== Galectin-9 co-immunoprecipitation from human monocyte-derived dendritic cells ==

Dendritic cells were derived from human blood monocytes cultured with GM-CSF and IL-4. They were lysed in a mild detergent (Brij-97), and galectin-9 was pulled down with a specific antibody, with a matched isotype IgG as control. Galectin-9 is a tandem-repeat lectin that binds beta-galactoside glycans at the cell surface but also sits in the cytosol, where it can bind proteins without involving glycans. Proteins recovered more strongly with the galectin-9 antibody than with the control are candidate binding partners.

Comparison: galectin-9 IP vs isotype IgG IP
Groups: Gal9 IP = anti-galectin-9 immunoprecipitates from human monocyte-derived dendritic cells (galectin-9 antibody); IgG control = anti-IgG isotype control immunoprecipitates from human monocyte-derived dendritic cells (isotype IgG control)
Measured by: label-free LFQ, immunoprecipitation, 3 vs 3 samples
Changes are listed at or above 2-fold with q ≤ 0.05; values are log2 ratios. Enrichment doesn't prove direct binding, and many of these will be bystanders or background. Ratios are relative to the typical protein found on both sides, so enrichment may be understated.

Of 1155 proteins tested, 256 were enriched.

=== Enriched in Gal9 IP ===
LGALS9 Galectin-9: +8.6, 3/3 agree, q=0.005
TCIRG1 V-type proton ATPase 116 kDa subunit a 3: +7.6, 3/3 agree, q=0.008
ANPEP Aminopeptidase N: +7.6, 3/3 agree, q=0.008
SDCBP Syntenin-1: +7.5, 3/3 agree, q=0.003
ATP1A1 Sodium/potassium-transporting ATPase subunit alpha-1: +6.8, 3/3 agree, q=0.006
ITGAX Integrin alpha-X: +6.5, 3/3 agree, q=0.03
ITGAM Integrin alpha-M: +6.3, 3/3 agree, q=0.009
ANXA4 Annexin A4: +5.9, 3/3 agree, q=0.005
ANXA6 Annexin A6: +5.7, 3/3 agree, q=0.007
STOM Stomatin: +5.7, 3/3 agree, q=0.01
CYBB NADPH oxidase 2: +5.6, 3/3 agree, q=0.04
PTPRC Receptor-type tyrosine-protein phosphatase C: +5.6, 3/3 agree, q=0.008
ANXA11 Annexin: +5.3, 3/3 agree, q=0.01
ATP6V0A1 V-type proton ATPase 116 kDa subunit a 1: +5.2, 3/3 agree, q=0.04
STX7 Syntaxin-7: +5.2, 3/3 agree, q=0.03
ANXA7 Annexin A7: +5.1, 3/3 agree, q=0.01
CLCN7 H(+)/Cl(-) exchange transporter 7: +5.0, 3/3 agree, q=0.01
LY75 Lymphocyte antigen 75: +4.9, 3/3 agree, q=0.01
ANXA5 Annexin A5: +4.7, 3/3 agree, q=0.005
ATG9A Autophagy-related protein 9A: +4.5, 3/3 agree, q=0.02
HLA-DRA HLA class II histocompatibility antigen, DR alpha chain: +4.4, 3/3 agree, q=0.02
STX12 Syntaxin-12: +4.3, 3/3 agree, q=0.02
LGALS1 Galectin-1: +4.3, 3/3 agree, q=0.01
SLC4A7 Sodium bicarbonate cotransporter 3: +4.2, 3/3 agree, q=0.03
STX4 Syntaxin-4: +4.0, 3/3 agree, q=0.03
RAB7A Ras-related protein Rab-7a: +3.9, 3/3 agree, q=0.001
SYNGR2 Synaptogyrin-2: +3.9, 3/3 agree, q=0.04
FLOT2 Flotillin-2: +3.7, 3/3 agree, q=0.03
LGALS3 Galectin-3: +3.6, 3/3 agree, q=0.002
VPS45 Vacuolar protein sorting-associated protein 45: +3.5, 3/3 agree, q=0.02
SLC3A2 Amino acid transporter heavy chain SLC3A2: +3.3, 3/3 agree, q=0.01
HLA-B HLA class I histocompatibility antigen, B alpha chain: +3.2, 3/3 agree, q=0.01
B2M Beta-2-microglobulin: +3.0, 3/3 agree, q=0.01
LRP1 Prolow-density lipoprotein receptor-related protein 1: +3.0, 3/3 agree, q=0.04
VAMP8 Vesicle-associated membrane protein 8: +3.0, 3/3 agree, q=0.02
MRC1 Macrophage mannose receptor 1: +2.9, 3/3 agree, q=0.03
NAPA Alpha-soluble NSF attachment protein: +2.8, 3/3 agree, q=0.02
ICAM1 Intercellular adhesion molecule 1: +2.8, 3/3 agree, q=0.01
ATP6V1H V-type proton ATPase subunit H: +2.7, 3/3 agree, q=0.007
STX11 Syntaxin-11: +2.7, 3/3 agree, q=0.03
ATP6V1A V-type proton ATPase catalytic subunit A: +2.7, 3/3 agree, q=0.02
ANXA1 Annexin A1: +2.6, 3/3 agree, q=0.002
ATP6V1G1 V-type proton ATPase subunit G 1: +2.6, 3/3 agree, q=0.009
ITGB2 Integrin beta-2: +2.6, 3/3 agree, q=0.04
PDCD6IP Programmed cell death 6-interacting protein: +2.5, 3/3 agree, q=0.04
GNAI2 Guanine nucleotide-binding protein G(i) subunit alpha-2: +2.5, 3/3 agree, q=0.003
STXBP2 Syntaxin-binding protein 2: +2.4, 3/3 agree, q=0.02
GNA13 Guanine nucleotide-binding protein subunit alpha-13: +2.4, 3/3 agree, q=0.02
NSF Vesicle-fusing ATPase: +2.4, 3/3 agree, q=0.04
CALM3/CALM2/CALM1 Calmodulin-3: +2.4, 3/3 agree, q=0.002
ATP6V1B2 V-type proton ATPase subunit B, brain isoform: +2.2, 3/3 agree, q=0.01
TUBB Tubulin beta chain: +2.0, 3/3 agree, q=0.005
MYOF Myoferlin: +1.9, 3/3 agree, q=0.02
GNB2 Guanine nucleotide-binding protein G(I)/G(S)/G(T) subunit beta-2: +1.8, 3/3 agree, q=0.04
CTSC Dipeptidyl peptidase 1: +1.6, 3/3 agree, q=0.006
RPL23 Large ribosomal subunit protein uL14: +1.6, 3/3 agree, q=0.03
RPL38 Large ribosomal subunit protein eL38: +1.5, 3/3 agree, q=0.02
HNRNPA1 Heterogeneous nuclear ribonucleoprotein A1: +1.5, 3/3 agree, q=0.007
S100A10 Protein S100-A10: +1.5, 3/3 agree, q=0.02
CHMP4B Charged multivesicular body protein 4b: +1.4, 3/3 agree, q=0.03
URI1 Unconventional prefoldin RPB5 interactor 1: +1.4, 2/2 agree, q=0.04
MAN2B1 Lysosomal alpha-mannosidase: +1.4, 3/3 agree, q=0.02
CTSB Cathepsin B: +1.4, 3/3 agree, q=0.04
ECHS1 Enoyl-CoA hydratase, mitochondrial: +1.4, 3/3 agree, q=0.03
HCK Tyrosine-protein kinase HCK: +1.4, 3/3 agree, q=0.03
NMES1 Normal mucosa of esophagus-specific gene 1 protein: +1.4, 3/3 agree, q=0.04
ATP2C1 Calcium-transporting ATPase type 2C member 1: +1.3, 2/2 agree, q=0.02
THEMIS2 Protein THEMIS2: +1.3, 3/3 agree, q=0.04
TIA1 Cytotoxic granule associated RNA binding protein TIA1: +1.3, 3/3 agree, q=0.02
TUBA1B Tubulin alpha-1B chain: +1.2, 3/3 agree, q=0.01
ANXA2/ANXA2P2 Annexin A2: +1.2, 3/3 agree, q=0.01
RPL7 Large ribosomal subunit protein uL30: +1.2, 3/3 agree, q=0.03
PTPN6 Tyrosine-protein phosphatase non-receptor type 6: +1.2, 3/3 agree, q=0.02
TUBB4B Tubulin beta-4B chain: +1.2, 3/3 agree, q=0.01
EMILIN2 EMILIN-2: +1.1, 2/2 agree, q=0.04
AHNAK Neuroblast differentiation-associated protein AHNAK: +1.1, 3/3 agree, q=0.02
RNH1 Ribonuclease inhibitor: +1.1, 3/3 agree, q=0.02
RAP1A Ras-related protein Rap-1A: +1.0, 3/3 agree, q=0.04

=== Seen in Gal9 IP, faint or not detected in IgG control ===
LAMP1 Lysosome-associated membrane glycoprotein 1: 3/3 replicates
STAB1 Stabilin-1: 3/3 replicates
ABCC1 Multidrug resistance-associated protein 1: 3/3 replicates
ATP11A Phospholipid-transporting ATPase IH: 3/3 replicates
LMBRD1 Lysosomal cobalamin transport escort protein LMBD1: 3/3 replicates
PTPRJ Receptor-type tyrosine-protein phosphatase eta: 3/3 replicates
CYBA Cytochrome b-245 light chain: 3/3 replicates
HLA-DQB1 HLA class II histocompatibility antigen, DQ beta 1 chain: 3/3 replicates
ADCY7 Adenylate cyclase type 7: 3/3 replicates
SLC26A11 Sodium-independent sulfate anion transporter: 3/3 replicates
A4UCU2 Beta-4 tubulin: 3/3 replicates
FCER1G High affinity immunoglobulin epsilon receptor subunit gamma: 3/3 replicates
STX8 Syntaxin-8: 3/3 replicates
SCARB2 Lysosome membrane protein 2: 3/3 replicates
SLC29A3 Equilibrative nucleoside transporter 3: 3/3 replicates
TSG101 Tumor susceptibility gene 101 protein: 3/3 replicates
SLC12A9 Solute carrier family 12 member 9: 3/3 replicates
CD81 CD81 antigen: 3/3 replicates
P2RX4 P2X purinoceptor 4: 3/3 replicates
ITGB1 Integrin beta-1: 3/3 replicates
SLC26A6 Solute carrier family 26 member 6: 3/3 replicates
SLC7A11 Cystine/glutamate transporter: 3/3 replicates
ARL8B ADP-ribosylation factor-like protein 8B: 3/3 replicates
CD274 Programmed cell death 1 ligand 1: 3/3 replicates
SLC43A2 Large neutral amino acids transporter small subunit 4: 3/3 replicates
ATP2B4 Plasma membrane calcium-transporting ATPase 4: 3/3 replicates
CDC42 Cell division control protein 42 homolog: 3/3 replicates
MCOLN1 Mucolipin-1: 3/3 replicates
CD9 CD9 antigen: 3/3 replicates
CIB1 Calcium and integrin-binding protein 1: 3/3 replicates
CD1A T-cell surface glycoprotein CD1a: 3/3 replicates
RAB1B Ras-related protein Rab-1B: 3/3 replicates
ABCC3 ATP-binding cassette sub-family C member 3: 3/3 replicates
TTYH3 Protein tweety homolog 3: 3/3 replicates
PIP4P2 Type 2 phosphatidylinositol 4,5-bisphosphate 4-phosphatase: 3/3 replicates
SIGLEC10 Sialic acid-binding Ig-like lectin 10: 3/3 replicates
ACE Angiotensin-converting enzyme: 3/3 replicates
AP4E1 AP-4 complex subunit epsilon-1: 3/3 replicates
SLC1A2 Excitatory amino acid transporter 2: 3/3 replicates
TMEM63A Mechanosensitive cation channel TMEM63A: 3/3 replicates
PGK1 Phosphoglycerate kinase 1: 3/3 replicates
LAMTOR3 Ragulator complex protein LAMTOR3: 3/3 replicates
MDFIC MyoD family inhibitor domain-containing protein: 3/3 replicates
VPS28 Vacuolar protein sorting-associated protein 28 homolog: 3/3 replicates
RFTN1 Raftlin: 3/3 replicates
MFSD12 Major facilitator superfamily domain-containing protein 12: 3/3 replicates
CMTM6 CKLF-like MARVEL transmembrane domain-containing protein 6: 3/3 replicates
LAMTOR1 Ragulator complex protein LAMTOR1: 3/3 replicates
STARD3 StAR-related lipid transfer protein 3: 3/3 replicates
Q6ZNF7 cDNA FLJ16146 fis, clone BRAMY2040159, highly similar to Homo sapiens MRIP-1 mRNA: 3/3 replicates
AP4B1 AP-4 complex subunit beta-1: 3/3 replicates
GLB1 Beta-galactosidase: 3/3 replicates
STX16 Syntaxin-16: 3/3 replicates
HSPA1L Heat shock 70 kDa protein 1-like: 3/3 replicates
SLC1A4 Neutral amino acid transporter A: 3/3 replicates
RAB14 Ras-related protein Rab-14: 3/3 replicates
CD84 SLAM family member 5: 3/3 replicates
LAMTOR5 Ragulator complex protein LAMTOR5: 3/3 replicates
ABCG2 Broad substrate specificity ATP-binding cassette transporter ABCG2: 3/3 replicates
CD163 Scavenger receptor cysteine-rich type 1 protein M130: 3/3 replicates
LAMP3 Lysosome-associated membrane glycoprotein 3: 3/3 replicates
ARF1/ARF3 ADP-ribosylation factor 1: 3/3 replicates
CD36 Platelet glycoprotein 4: 3/3 replicates
ADAM10 Disintegrin and metalloproteinase domain-containing protein 10: 3/3 replicates
PLPP3 Phospholipid phosphatase 3: 3/3 replicates
BSG Basigin: 3/3 replicates
JAK1 Tyrosine-protein kinase JAK1: 3/3 replicates
ATP1B3 Sodium/potassium-transporting ATPase subunit beta-3: 3/3 replicates
CYRIB CYFIP-related Rac1 interactor B: 3/3 replicates
SLC1A5 Neutral amino acid transporter B(0): 3/3 replicates
LHFPL2 LHFPL tetraspan subfamily member 2 protein: 3/3 replicates
B0AZT9 cDNA, FLJ79529, highly similar to Syntaxin-12: 3/3 replicates
ATP2B1 Plasma membrane calcium-transporting ATPase 1: 3/3 replicates
TOM1 Target of Myb1 membrane trafficking protein: 3/3 replicates
HGSNAT Heparan-alpha-glucosaminide N-acetyltransferase: 3/3 replicates
ATP9B Probable phospholipid-transporting ATPase IIB: 3/3 replicates
ITFG1 T-cell immunomodulatory protein: 3/3 replicates
ZER1 Protein zer-1 homolog: 3/3 replicates
CLCN6 H(+)/Cl(-) exchange transporter 6: 3/3 replicates
MCOLN2 Mucolipin-2: 3/3 replicates
LYN Tyrosine-protein kinase Lyn: 3/3 replicates
ATP6AP1 V-type proton ATPase subunit S1: 3/3 replicates
EIF5A/EIF5AL1 Eukaryotic translation initiation factor 5A-1: 3/3 replicates
TPCN1 Two pore channel protein 1: 3/3 replicates
MS4A1 B-lymphocyte antigen CD20: 3/3 replicates
CYRIA CYFIP-related Rac1 interactor A: 3/3 replicates
GBA1 Lysosomal acid glucosylceramidase: 3/3 replicates
EIF1/EIF1B Eukaryotic translation initiation factor 1: 3/3 replicates
MMP14 Matrix metalloproteinase-14: 3/3 replicates
PLEKHB2 Pleckstrin homology domain-containing family B member 2: 3/3 replicates
ATP6V0A2 V-type proton ATPase 116 kDa subunit a 2: 3/3 replicates
SIDT2 SID1 transmembrane family member 2: 3/3 replicates
PILRA Paired immunoglobulin-like type 2 receptor alpha: 3/3 replicates
ECE1 Endothelin-converting enzyme 1: 3/3 replicates
RHOA/RHOC Transforming protein RhoA: 3/3 replicates
RAB21 Ras-related protein Rab-21: 3/3 replicates
SEMA7A Semaphorin-7A: 3/3 replicates
YIPF6 Protein YIPF6: 3/3 replicates
WDFY1 WD repeat and FYVE domain-containing protein 1: 3/3 replicates
ITGA6 Integrin alpha-6: 3/3 replicates
ASAH1 Acid ceramidase: 3/3 replicates
STX3 Syntaxin-3: 3/3 replicates
ICAM3 Intercellular adhesion molecule 3: 3/3 replicates
ITGAL Integrin alpha-L: 3/3 replicates
PTGFRN Prostaglandin F2 receptor negative regulator: 3/3 replicates
NIBAN2 Protein Niban 2: 3/3 replicates
ARL8A ADP-ribosylation factor-like protein 8A: 3/3 replicates
PSMD3 26S proteasome non-ATPase regulatory subunit 3: 3/3 replicates
PRDX2 Peroxiredoxin-2: 3/3 replicates
ITGA5 Integrin alpha-5: 3/3 replicates
PLAUR Urokinase plasminogen activator surface receptor: 3/3 replicates
SNTB1 Beta-1-syntrophin: 3/3 replicates
CPNE8 Copine-8: 3/3 replicates
LGALS8 Galectin-8: 3/3 replicates
RAB35 Ras-related protein Rab-35: 3/3 replicates
PSMB10 Proteasome subunit beta type-10: 3/3 replicates
SLAMF1 Signaling lymphocytic activation molecule: 3/3 replicates
GNG10 Guanine nucleotide-binding protein G(I)/G(S)/G(O) subunit gamma-10: 3/3 replicates
IDH2 Isocitrate dehydrogenase [NADP], mitochondrial: 3/3 replicates
AGK Acylglycerol kinase, mitochondrial: 3/3 replicates
ZDHHC18 Palmitoyltransferase ZDHHC18: 3/3 replicates
SLAMF7 SLAM family member 7: 3/3 replicates
CTSD Cathepsin D: 3/3 replicates
LRRC8D Volume-regulated anion channel subunit LRRC8D: 3/3 replicates
TNS3 Tensin-3: 3/3 replicates
SLC38A9 Neutral amino acid transporter 9: 3/3 replicates
HNRNPH2 Heterogeneous nuclear ribonucleoprotein H2: 3/3 replicates
UTRN Utrophin: 3/3 replicates
SLC9A6 Sodium/hydrogen exchanger 6: 3/3 replicates
ACP2 Lysosomal acid phosphatase: 3/3 replicates
RBX1 E3 ubiquitin-protein ligase RBX1: 3/3 replicates
CXCR4 C-X-C chemokine receptor type 4: 3/3 replicates
COLEC12 Collectin-12: 3/3 replicates
SPNS1 Protein spinster homolog 1: 3/3 replicates
PLD3 5'-3' exonuclease PLD3: 3/3 replicates
ENG Endoglin: 3/3 replicates
CD33 Myeloid cell surface antigen CD33: 3/3 replicates
SND1 Staphylococcal nuclease domain-containing protein 1: 3/3 replicates
FCGR1A/FCGR1BP High affinity immunoglobulin gamma Fc receptor I: 3/3 replicates
VAPB Vesicle-associated membrane protein-associated protein B/C: 3/3 replicates
HNRNPA0 Heterogeneous nuclear ribonucleoprotein A0: 3/3 replicates
VPS4A Vacuolar protein sorting-associated protein 4A: 3/3 replicates
BROX BRO1 domain-containing protein BROX: 3/3 replicates
CYP27A1 Sterol 26-hydroxylase, mitochondrial: 3/3 replicates
VDAC2 Non-selective voltage-gated ion channel VDAC2: 3/3 replicates
SNX3 Sorting nexin-3: 3/3 replicates
M6PR Cation-dependent mannose-6-phosphate receptor: 3/3 replicates
ZDHHC5 Palmitoyltransferase ZDHHC5: 3/3 replicates
PRCP Lysosomal Pro-X carboxypeptidase: 3/3 replicates
LILRB4 Leukocyte immunoglobulin-like receptor subfamily B member 4: 3/3 replicates
RAP2B/RAP2A Ras-related protein Rap-2b: 3/3 replicates
VPS37A Vacuolar protein sorting-associated protein 37A: 3/3 replicates
SERINC1 Serine incorporator 1: 3/3 replicates
RAB8A Ras-related protein Rab-8A: 3/3 replicates
TMEM30A Cell cycle control protein 50A: 3/3 replicates
ATP11C Phospholipid-transporting ATPase IG: 3/3 replicates
ALYREF THO complex subunit 4: 3/3 replicates
QPCTL Glutaminyl-peptide cyclotransferase-like protein: 3/3 replicates
FGR Tyrosine-protein kinase Fgr: 3/3 replicates
SPINT1 Kunitz-type protease inhibitor 1: 3/3 replicates
SLC12A7 Solute carrier family 12 member 7: 3/3 replicates
TM9SF4 Transmembrane 9 superfamily member 4: 3/3 replicates
ADAM17 Disintegrin and metalloproteinase domain-containing protein 17: 3/3 replicates
IDH3B Isocitrate dehydrogenase [NAD] subunit beta, mitochondrial: 3/3 replicates
LILRB3 Leukocyte immunoglobulin-like receptor subfamily A member 6: 3/3 replicates
ALDH3B1/ALDH3B2 Aldehyde dehydrogenase family 3 member B1: 3/3 replicates
ATP9A Probable phospholipid-transporting ATPase IIA: 3/3 replicates
TRPM4 Transient receptor potential cation channel subfamily M member 4: 3/3 replicates
CHP1 Calcineurin B homologous protein 1: 3/3 replicates
ADGRE5 Adhesion G protein-coupled receptor E5: 3/3 replicates
LILRB2 Leukocyte immunoglobulin-like receptor subfamily B member 2: 3/3 replicates
PLD2 Phospholipase D2: 3/3 replicates
SERPINH1 Serpin H1: 3/3 replicates
SELPLG P-selectin glycoprotein ligand 1: 3/3 replicates
SLC49A4 Solute carrier family 49 member 4: 3/3 replicates
VPS37B Vacuolar protein sorting-associated protein 37B: 3/3 replicates
RAB4B Ras-related protein Rab-4B: 3/3 replicates
STK11IP Serine/threonine-protein kinase 11-interacting protein: 3/3 replicates

Most enriched proteins are membrane or endolysosomal: V-ATPase a-subunits (TCIRG1, ATP6V0A1), syntaxins 4, 7, 8 and 12, LAMP1, RAB7A, several annexins, the integrins CD11b and CD11c (ITGAM, ITGAX), the NADPH oxidase subunits CYBB and CYBA, and the MHC class II chains HLA-DRA and HLA-DQB1. Because a mild detergent keeps complexes and membrane microdomains intact, many co-purifying proteins may be indirect or vesicle-borne partners rather than direct binders. Galectin-1 was also enriched, which may reflect co-binding to shared glycoproteins.